Title: MutT/nudix family protein/thiamine-phosphate pyrophosphorylase, putative (PP_1348), Pseudomonas putida [Q88N67]

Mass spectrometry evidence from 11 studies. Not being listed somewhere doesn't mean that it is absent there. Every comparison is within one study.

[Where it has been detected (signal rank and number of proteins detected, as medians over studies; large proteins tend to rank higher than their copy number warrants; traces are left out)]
- cultured cells; #950 of 2100 (11 studies, middle half 730 to 1000)

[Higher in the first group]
- Pseudomonas putida KT2440 CRISPRi strains engineered for isoprenol production | CRISPRi PP_0368+PP_0751+PP_0812+PP_0815 vs control strain | 2.3x (n=3)
- Pseudomonas putida KT2440 CRISPRi strains engineered for isoprenol production | CRISPRi PP_0368+PP_0812+PP_0813+PP_0815 vs control strain | 2.3x (n=3)
- Pseudomonas putida KT2440 CRISPRi strains engineered for isoprenol production | CRISPRi PP_0368+PP_0812+PP_0815+PP_2136 vs control strain | 2.3x (n=3)

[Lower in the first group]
- Pseudomonas putida KT2440 wild-type cells carrying plasmid pTE518 | 1 g/L isoprenol vs glucose | 2.5x (n=2)